== Protein content of mouse jejunal crypts (rows 1–275 of 6051) ==

Crypts were isolated from the jejunum, the middle segment of the mouse small intestine, of freely fed wild-type mice. These mice served as controls in a study of Hmgcs2, the enzyme that makes ketone bodies. Crypts hold intestinal stem cells, dividing progenitors, Paneth cells and young goblet cells.

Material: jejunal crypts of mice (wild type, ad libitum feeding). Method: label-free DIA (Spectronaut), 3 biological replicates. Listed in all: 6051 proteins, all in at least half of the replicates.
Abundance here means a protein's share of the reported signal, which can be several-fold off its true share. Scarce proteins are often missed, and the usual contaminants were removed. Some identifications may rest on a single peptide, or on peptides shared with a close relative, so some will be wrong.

  H4c1 Histone H4 [P62806]; 5.1%
  Agr2 Anterior gradient protein 2 homolog [O88312]; 3.3%
  Krt8 Keratin, type II cytoskeletal 8 [P11679]; 1.3%
  Defa20 Alpha-defensin 20 [Q45VN2]; 1.3%
  Atp5f1a ATP synthase F(1) complex subunit alpha, mitochondrial [Q03265]; 1.2%
  Defa29 Alpha-defensin 29 [P17533]; 0.95%
  P4hb Protein disulfide-isomerase [P09103]; 0.86%
  Atp5f1b ATP synthase F(1) complex catalytic subunit beta, mitochondrial [P56480]; 0.73%
  H2bc1 Histone H2B type 1-A [P70696]; 0.58%
  Agr3 Anterior gradient protein 3 [Q8R3W7]; 0.55%
  Calr Calreticulin [P14211]; 0.55%
  Hspa5 Endoplasmic reticulum chaperone BiP [P20029]; 0.52%
  Itln1 Intelectin-1a [O88310]; 0.51%
  Lgals4 Galectin-4 [Q8K419]; 0.48%
  Mdh2 Malate dehydrogenase, mitochondrial [P08249]; 0.47%
  Lgals2 Galectin-2 [Q9CQW5]; 0.47%
  Prdx1 Peroxiredoxin-1 [P35700]; 0.45%
  Defa5 Alpha-defensin 5 [P28312]; 0.42%
  Hspe1 10 kDa heat shock protein, mitochondrial [Q64433]; 0.42%
  Pdia3 Protein disulfide-isomerase A3 [P27773]; 0.41%
  H1-5 Histone H1.5 [P43276]; 0.39%
  Hsp90ab1 Heat shock protein HSP 90-beta [P11499]; 0.38%
  Atp1a1 Sodium/potassium-transporting ATPase subunit alpha-1 [Q8VDN2]; 0.33%
  Hspd1 60 kDa heat shock protein, mitochondrial [P63038]; 0.32%
  Mtco2 Cytochrome c oxidase subunit 2 [P00405]; 0.28%
  Hnrnpc Heterogeneous nuclear ribonucleoproteins C1/C2 [Q9Z204]; 0.27%
  Hspa8 Heat shock cognate 71 kDa protein [P63017]; 0.27%
  Cox4i1 Cytochrome c oxidase subunit 4 isoform 1, mitochondrial [P19783]; 0.27%
  Hnrnpa2b1 Heterogeneous nuclear ribonucleoproteins A2/B1 [O88569]; 0.27%
  Eef2 Elongation factor 2 [P58252]; 0.26%
  Ncl Nucleolin [P09405]; 0.26%
  Oat Ornithine aminotransferase, mitochondrial [P29758]; 0.26%
  Hnrnpk Heterogeneous nuclear ribonucleoprotein K [P61979]; 0.25%
  Lyz2 Lysozyme C-2 [P08905]; 0.23%
  Cox5a Cytochrome c oxidase subunit 5A, mitochondrial [P12787]; 0.23%
  Rpl12 Large ribosomal subunit protein uL11 [P35979]; 0.23%
  Slc25a5 ADP/ATP translocase 2 [P51881]; 0.23%
  Cox6c Cytochrome c oxidase subunit 6C [Q9CPQ1]; 0.22%
  Txn Thioredoxin [P10639]; 0.22%
  Cox5b Cytochrome c oxidase subunit 5B, mitochondrial [P19536]; 0.21%
  H1-4 Histone H1.4 [P43274]; 0.21%
  Hsp90b1 Endoplasmin [P08113]; 0.21%
  Npm1 Nucleophosmin [Q61937]; 0.2%
  Rpl23 Large ribosomal subunit protein uL14 [P62830]; 0.2%
  Rpn1 Dolichyl-diphosphooligosaccharide--protein glycosyltransferase subunit 1 [Q91YQ5]; 0.2%
  Mocs3 Adenylyltransferase and sulfurtransferase MOCS3 [A2BDX3]; 0.19%
  Rps9 Small ribosomal subunit protein uS4 [Q6ZWN5]; 0.19%
  Ang4 Angiogenin-4 [Q3TMQ6]; 0.19%
  Aldh1b1 Aldehyde dehydrogenase X, mitochondrial [Q9CZS1]; 0.18%
  Gapdh Glyceraldehyde-3-phosphate dehydrogenase [P16858]; 0.18%
  Vdac2 Non-selective voltage-gated ion channel VDAC2 [Q60930]; 0.18%
  Cox6b1 Cytochrome c oxidase subunit 6B1 [P56391]; 0.18%
  Cps1 Carbamoyl-phosphate synthase [ammonia], mitochondrial [Q8C196]; 0.18%
  Hspa9 Stress-70 protein, mitochondrial [P38647]; 0.18%
  Ckmt1 Creatine kinase U-type, mitochondrial [P30275]; 0.18%
  Phb1 Prohibitin 1 [P67778]; 0.17%
  Sod1 Superoxide dismutase [Cu-Zn] [P08228]; 0.16%
  Aco2 Aconitate hydratase, mitochondrial [Q99KI0]; 0.16%
  Psme1 Proteasome activator complex subunit 1 [P97371]; 0.15%
  Hnrnpa3 Heterogeneous nuclear ribonucleoprotein A3 [Q8BG05]; 0.15%
  Rps4x Small ribosomal subunit protein eS4 [P62702]; 0.15%
  Atp5po ATP synthase peripheral stalk subunit OSCP, mitochondrial [Q9DB20]; 0.15%
  Ppia Peptidyl-prolyl cis-trans isomerase A [P17742]; 0.15%
  Rpl18 Large ribosomal subunit protein eL18 [P35980]; 0.15%
  Rpl17 Large ribosomal subunit protein uL22 [Q9CPR4]; 0.15%
  Mettl2 tRNA N(3)-cytidine methyltransferase METTL2 [Q8BMK1]; 0.15%
  Anxa4 Annexin A4 [P97429]; 0.15%
  Defa13 Alpha-defensin 13 [P50711]; 0.14%
  Hsp90aa1 Heat shock protein HSP 90-alpha [P07901]; 0.14%
  Hnrnpu Heterogeneous nuclear ribonucleoprotein U [Q8VEK3]; 0.14%
  Ppib Peptidyl-prolyl cis-trans isomerase B [P24369]; 0.14%
  Lgals6 Galectin-6 [O54891]; 0.14%
  Tubb4b Tubulin beta-4B chain [P68372]; 0.14%
  Rpl7a Large ribosomal subunit protein eL8 [P12970]; 0.14%
  Muc2 Mucin-2 [Q80Z19]; 0.14%
  Ran GTP-binding nuclear protein Ran [P62827]; 0.14%
  Rpsa Small ribosomal subunit protein uS2 [P14206]; 0.14%
  Card9 Caspase recruitment domain-containing protein 9 [A2AIV8]; 0.14%
  Rps14 Small ribosomal subunit protein uS11 [P62264]; 0.14%
  Vil1 Villin-1 [Q62468]; 0.14%
  Calm1 Calmodulin [P62204]; 0.13%
  Atp1b1 Sodium/potassium-transporting ATPase subunit beta-1 [P14094]; 0.13%
  Rpl7 Large ribosomal subunit protein uL30 [P14148]; 0.13%
  Uqcrc1 Cytochrome b-c1 complex subunit 1, mitochondrial [Q9CZ13]; 0.13%
  Rpl14 Large ribosomal subunit protein eL14 [Q9CR57]; 0.13%
  Dnttip2 Deoxynucleotidyltransferase terminal-interacting protein 2 [Q8R2M2]; 0.13%
  Eppk1 Epiplakin [Q8R0W0]; 0.13%
  Dnajc14 DnaJ homolog subfamily C member 14 [Q921R4]; 0.13%
  Rplp2 Large ribosomal subunit protein P2 [P99027]; 0.13%
  Taldo1 Transaldolase [Q93092]; 0.13%
  Tubb5 Tubulin beta-5 chain [P99024]; 0.13%
  Rps16 Small ribosomal subunit protein uS9 [P14131]; 0.13%
  Rpl8 Large ribosomal subunit protein uL2 [P62918]; 0.13%
  Cmpk1 UMP-CMP kinase [Q9DBP5]; 0.13%
  Sdha Succinate dehydrogenase [ubiquinone] flavoprotein subunit, mitochondrial [Q8K2B3]; 0.13%
  Lmnb1 Lamin-B1 [P14733]; 0.13%
  Rps8 Small ribosomal subunit protein eS8 [P62242]; 0.12%
  Etfb Electron transfer flavoprotein subunit beta [Q9DCW4]; 0.12%
  Myh9 Myosin-9 [Q8VDD5]; 0.12%
  Clca1 Calcium-activated chloride channel regulator 1 [Q9D7Z6]; 0.12%
  Mptx1 Mucosal pentraxin [Q8R1M8]; 0.12%
  Ssr1 Translocon-associated protein subunit alpha [Q9CY50]; 0.12%
  Tmsb4x Thymosin beta-4 [P20065]; 0.12%
  Rpl6 Large ribosomal subunit protein eL6 [P47911]; 0.12%
  Eef1b Elongation factor 1-beta [O70251]; 0.12%
  Rpl27 Large ribosomal subunit protein eL27 [P61358]; 0.12%
  Rplp1 Large ribosomal subunit protein P1 [P47955]; 0.12%
  Slc25a3 Solute carrier family 25 member 3 [Q8VEM8]; 0.12%
  Antkmt Adenine nucleotide translocase lysine N-methyltransferase [Q501J2]; 0.12%
  Rps11 Small ribosomal subunit protein uS17 [P62281]; 0.12%
  Pdia4 Protein disulfide-isomerase A4 [P08003]; 0.12%
  Ldha L-lactate dehydrogenase A chain [P06151]; 0.11%
  Rpl5 Large ribosomal subunit protein uL18 [P47962]; 0.11%
  Mdh1 Malate dehydrogenase, cytoplasmic [P14152]; 0.11%
  Pfn1 Profilin-1 [P62962]; 0.11%
  Atp5f1c ATP synthase F(1) complex subunit gamma, mitochondrial [Q91VR2]; 0.11%
  H2az1/H2az2 Histone H2A.Z [P0C0S6]; 0.11%
  Ccdc62 Coiled-coil domain-containing protein 62 [E9PVD1]; 0.11%
  Rpl9 Large ribosomal subunit protein uL6 [P51410]; 0.11%
  Rpl3 Large ribosomal subunit protein uL3 [P27659]; 0.11%
  Cdh17 Cadherin-17 [Q9R100]; 0.1%
  Rps2 Small ribosomal subunit protein uS5 [P25444]; 0.1%
  Pabpc1 Polyadenylate-binding protein 1 [P29341]; 0.1%
  Rpl10a Large ribosomal subunit protein uL1 [P53026]; 0.1%
  Tkt Transketolase [P40142]; 0.1%
  Zg16 Zymogen granule membrane protein 16 [Q8K0C5]; 0.1%
  Cc2d1a Coiled-coil and C2 domain-containing protein 1A [Q8K1A6]; 0.097%
  Rpl38 Large ribosomal subunit protein eL38 [Q9JJI8]; 0.097%
  Pdhb Pyruvate dehydrogenase E1 component subunit beta, mitochondrial [Q9D051]; 0.097%
  Pcbp1 Poly(rC)-binding protein 1 [P60335]; 0.094%
  Rps15a Small ribosomal subunit protein uS8 [P62245]; 0.093%
  Ak2 Adenylate kinase 2, mitochondrial [Q9WTP6]; 0.093%
  Ergic1 Endoplasmic reticulum-Golgi intermediate compartment protein 1 [Q9DC16]; 0.093%
  Canx Calnexin [P35564]; 0.092%
  Rpl31 Large ribosomal subunit protein eL31 [P62900]; 0.092%
  Stmn1 Stathmin [P54227]; 0.091%
  Atp5pf ATP synthase peripheral stalk subunit F6, mitochondrial [P97450]; 0.091%
  Tufm Elongation factor Tu, mitochondrial [Q8BFR5]; 0.091%
  Rack1 Small ribosomal subunit protein RACK1 [P68040]; 0.09%
  Otc Ornithine transcarbamylase, mitochondrial [P11725]; 0.09%
  Slc3a2 Amino acid transporter heavy chain SLC3A2 [P10852]; 0.089%
  Nefh Neurofilament heavy polypeptide [P19246]; 0.089%
  Syncrip Heterogeneous nuclear ribonucleoprotein Q [Q7TMK9]; 0.089%
  Rps25 Small ribosomal subunit protein eS25 [P62852]; 0.088%
  Atp5f1d ATP synthase F(1) complex subunit delta, mitochondrial [Q9D3D9]; 0.088%
  Rpl28 Large ribosomal subunit protein eL28 [P41105]; 0.088%
  Rpl23a Large ribosomal subunit protein uL23 [P62751]; 0.088%
  Rpl19 Large ribosomal subunit protein eL19 [P84099]; 0.088%
  Hnrnpf Heterogeneous nuclear ribonucleoprotein F [Q9Z2X1]; 0.088%
  Ywhaz 14-3-3 protein zeta/delta [P63101]; 0.087%
  Clps Colipase [Q9CQC2]; 0.087%
  Hnrnpm Heterogeneous nuclear ribonucleoprotein M [Q9D0E1]; 0.086%
  Cyc1 Cytochrome c1, heme protein, mitochondrial [Q9D0M3]; 0.086%
  Rpl15 Large ribosomal subunit protein eL15 [Q9CZM2]; 0.086%
  Lrrc59 Leucine-rich repeat-containing protein 59 [Q922Q8]; 0.086%
  Fus RNA-binding protein FUS [P56959]; 0.085%
  Txndc5 Thioredoxin domain-containing protein 5 [Q91W90]; 0.084%
  Defa4 Defensin alpha 4 [P28311]; 0.084%
  Myl12b Myosin regulatory light chain 12B [Q3THE2]; 0.084%
  Ndufs1 NADH-ubiquinone oxidoreductase 75 kDa subunit, mitochondrial [Q91VD9]; 0.084%
  Cyb5a Cytochrome b5 [P56395]; 0.083%
  Pik3c2a Phosphatidylinositol 4-phosphate 3-kinase C2 domain-containing subunit alpha [Q61194]; 0.083%
  Myl6 Myosin light polypeptide 6 [Q60605]; 0.083%
  Hadha Trifunctional enzyme subunit alpha, mitochondrial [Q8BMS1]; 0.082%
  Eno1 Alpha-enolase [P17182]; 0.082%
  Prdx6 Peroxiredoxin-6 [O08709]; 0.082%
  Psap Prosaposin [Q61207]; 0.081%
  Rpl39 Large ribosomal subunit protein eL39 [P62892]; 0.081%
  Vapa Vesicle-associated membrane protein-associated protein A [Q9WV55]; 0.081%
  Mtch2 Mitochondrial carrier homolog 2 [Q791V5]; 0.081%
  Rrbp1 Ribosome-binding protein 1 [Q99PL5]; 0.08%
  Rps3a Small ribosomal subunit protein eS1 [P97351]; 0.08%
  Mtarc2 Mitochondrial amidoxime reducing component 2 [Q922Q1]; 0.079%
  Chdh Choline dehydrogenase, mitochondrial [Q8BJ64]; 0.079%
  Gsto1 Glutathione S-transferase omega-1 [O09131]; 0.079%
  Lmna Prelamin-A/C [P48678]; 0.078%
  Mtatp8 ATP synthase F(0) complex subunit 8 [P03930]; 0.078%
  Rpl22 Large ribosomal subunit protein eL22 [P67984]; 0.077%
  Grin2b Glutamate receptor ionotropic, NMDA 2B [Q01097]; 0.077%
  Cfl1 Cofilin-1 [P18760]; 0.077%
  Urb1 Nucleolar pre-ribosomal-associated protein 1 [Q571H0]; 0.076%
  Defa22 Alpha-defensin 22 [Q8C1N8]; 0.076%
  Rpl11 Large ribosomal subunit protein uL5 [Q9CXW4]; 0.076%
  P01878 Ig alpha chain C region; 0.076%
  Rpl21 Large ribosomal subunit protein eL21 [O09167]; 0.076%
  Rps3 Small ribosomal subunit protein uS3 [P62908]; 0.075%
  Dsp Desmoplakin [E9Q557]; 0.075%
  Ndufa4 Cytochrome c oxidase subunit NDUFA4 [Q62425]; 0.075%
  Tpm3 Tropomyosin alpha-3 chain [P21107]; 0.075%
  Vdac1 Non-selective voltage-gated ion channel VDAC1 [Q60932]; 0.075%
  Glud1 Glutamate dehydrogenase 1, mitochondrial [P26443]; 0.075%
  Ahcyl1 S-adenosylhomocysteine hydrolase-like protein 1 [Q80SW1]; 0.074%
  Tmed10 Transmembrane emp24 domain-containing protein 10 [Q9D1D4]; 0.074%
  Crip1 Cysteine-rich protein 1 [P63254]; 0.074%
  Ddx5 Probable ATP-dependent RNA helicase DDX5 [Q61656]; 0.074%
  Rpl13a Large ribosomal subunit protein uL13 [P19253]; 0.073%
  Macroh2a1 Core histone macro-H2A.1 [Q9QZQ8]; 0.073%
  Defa9 Alpha-defensin 9 [P50707]; 0.073%
  Fkbp4 Peptidyl-prolyl cis-trans isomerase FKBP4 [P30416]; 0.073%
  Phb2 Prohibitin-2 [O35129]; 0.073%
  Rps7 Small ribosomal subunit protein eS7 [P62082]; 0.073%
  Ganab Neutral alpha-glucosidase AB [Q8BHN3]; 0.073%
  Copa Coatomer subunit alpha [Q8CIE6]; 0.073%
  Hyou1 Hypoxia up-regulated protein 1 [Q9JKR6]; 0.072%
  Anxa2 Annexin A2 [P07356]; 0.072%
  Cox7a2 Cytochrome c oxidase subunit 7A2, mitochondrial [P48771]; 0.072%
  H1-2 Histone H1.2 [P15864]; 0.072%
  Uqcrc2 Cytochrome b-c1 complex subunit 2, mitochondrial [Q9DB77]; 0.071%
  Srsf1 Serine/arginine-rich splicing factor 1 [Q6PDM2]; 0.07%
  Ogdh 2-oxoglutarate dehydrogenase complex component E1 [Q60597]; 0.07%
  Tdrd6 Tudor domain-containing protein 6 [P61407]; 0.07%
  Atp5pd ATP synthase peripheral stalk subunit d, mitochondrial [Q9DCX2]; 0.069%
  Mif Macrophage migration inhibitory factor [P34884]; 0.069%
  Flnb Filamin-B [Q80X90]; 0.069%
  Tpi1 Triosephosphate isomerase [P17751]; 0.069%
  Vars1 Valine--tRNA ligase [Q9Z1Q9]; 0.069%
  Rpl35a Large ribosomal subunit protein eL33 [O55142]; 0.069%
  Khdrbs3 KH domain-containing, RNA-binding, signal transduction-associated protein 3 [Q9R226]; 0.068%
  Ywhae 14-3-3 protein epsilon [P62259]; 0.068%
  Suclg1 Succinate--CoA ligase [ADP/GDP-forming] subunit alpha, mitochondrial [Q9WUM5]; 0.068%
  Snd1 Staphylococcal nuclease domain-containing protein 1 [Q78PY7]; 0.067%
  Rps13 Small ribosomal subunit protein uS15 [P62301]; 0.067%
  Uqcrh Cytochrome b-c1 complex subunit 6, mitochondrial [P99028]; 0.067%
  H1-1 Histone H1.1 [P43275]; 0.067%
  Dlst Dihydrolipoyllysine-residue succinyltransferase component of 2-oxoglutarate dehydrogenase complex, mitochondrial [Q9D2G2]; 0.067%
  Eif2s1 Eukaryotic translation initiation factor 2 subunit 1 [Q6ZWX6]; 0.066%
  Rpl34 Large ribosomal subunit protein eL34 [Q9D1R9]; 0.066%
  Hnrnpd Heterogeneous nuclear ribonucleoprotein D0 [Q60668]; 0.066%
  Rps27 Small ribosomal subunit protein eS27 [Q6ZWU9]; 0.066%
  Atp5pb ATP synthase peripheral stalk subunit b, mitochondrial [Q9CQQ7]; 0.066%
  Acat1 Acetyl-CoA acetyltransferase, mitochondrial [Q8QZT1]; 0.065%
  Prdx2 Peroxiredoxin-2 [Q61171]; 0.065%
  Rpl13 Large ribosomal subunit protein eL13 [P47963]; 0.065%
  H1-0 Histone H1.0 [P10922]; 0.065%
  Arcn1 Coatomer subunit delta [Q5XJY5]; 0.065%
  Dars1 Aspartate--tRNA ligase, cytoplasmic [Q922B2]; 0.065%
  Ndufv1 NADH dehydrogenase [ubiquinone] flavoprotein 1, mitochondrial [Q91YT0]; 0.064%
  Khsrp Far upstream element-binding protein 2 [Q3U0V1]; 0.064%
  Ndufa13 NADH dehydrogenase [ubiquinone] 1 alpha subcomplex subunit 13 [Q9ERS2]; 0.064%
  Spcs2 Signal peptidase complex subunit 2 [Q9CYN2]; 0.064%
  Rplp0 Large ribosomal subunit protein uL10 [P14869]; 0.064%
  Tspan8 Tetraspanin-8 [Q8R3G9]; 0.063%
  Pigr Polymeric immunoglobulin receptor [O70570]; 0.063%
  Rps12 Small ribosomal subunit protein eS12 [P63323]; 0.063%
  Gdpd1 Lysophospholipase D GDPD1 [Q9CRY7]; 0.063%
  Ssr3 Translocon-associated protein subunit gamma [Q9DCF9]; 0.063%
  Rpl30 Large ribosomal subunit protein eL30 [P62889]; 0.063%
  Mogs Mannosyl-oligosaccharide glucosidase [Q80UM7]; 0.063%
  Nono Non-POU domain-containing octamer-binding protein [Q99K48]; 0.063%
  Erp44 Endoplasmic reticulum resident protein 44 [Q9D1Q6]; 0.063%
  Galnt7 N-acetylgalactosaminyltransferase 7 [Q80VA0]; 0.062%
  Dlat Dihydrolipoyllysine-residue acetyltransferase component of pyruvate dehydrogenase complex, mitochondrial [Q8BMF4]; 0.062%
  Rpl10 Large ribosomal subunit protein uL16 [Q6ZWV3]; 0.062%
  Aldh9a1 4-trimethylaminobutyraldehyde dehydrogenase [Q9JLJ2]; 0.062%
  Lbr Delta(14)-sterol reductase LBR [Q3U9G9]; 0.062%
  Ndufb11 NADH dehydrogenase [ubiquinone] 1 beta subcomplex subunit 11, mitochondrial [O09111]; 0.061%
  Ttn Titin [A2ASS6]; 0.061%
  Dstn Destrin [Q9R0P5]; 0.061%
  Plcb3 1-phosphatidylinositol 4,5-bisphosphate phosphodiesterase beta-3 [P51432]; 0.061%
  Rpl18a Large ribosomal subunit protein eL20 [P62717]; 0.061%
  Pkm Pyruvate kinase PKM [P52480]; 0.061%
  Pa2g4 Proliferation-associated protein 2G4 [P50580]; 0.06%
  Casp7 Caspase-7 [P97864]; 0.06%
  Cycs Cytochrome c, somatic [P62897]; 0.06%
  Cct3 T-complex protein 1 subunit gamma [P80318]; 0.059%
  Arpc4 Actin-related protein 2/3 complex subunit 4 [P59999]; 0.059%
  Elavl1 ELAV-like protein 1 [P70372]; 0.059%
  Lman1 Protein ERGIC-53 [Q9D0F3]; 0.058%
  Gmds GDP-mannose 4,6 dehydratase [Q8K0C9]; 0.058%
  Spink4 Serine protease inhibitor Kazal-type 4 [O35679]; 0.058%
  Bsg Basigin [P18572]; 0.058%
  Cotl1 Coactosin-like protein [Q9CQI6]; 0.058%
  Fau Ubiquitin-like FUBI-ribosomal protein eS30 fusion protein [P62862]; 0.058%
  Aldh18a1 Delta-1-pyrroline-5-carboxylate synthase [Q9Z110]; 0.058%
  Cs Citrate synthase, mitochondrial [Q9CZU6]; 0.058%

Secretory-cell proteins rank high: Paneth cell alpha-defensins and lysozyme, and the goblet cell proteins Agr2, Agr3 and intelectin-1. Keratin 8 and the galectins Lgals2 and Lgals4 mark the epithelium. Mitochondrial respiratory and chaperone proteins are also abundant.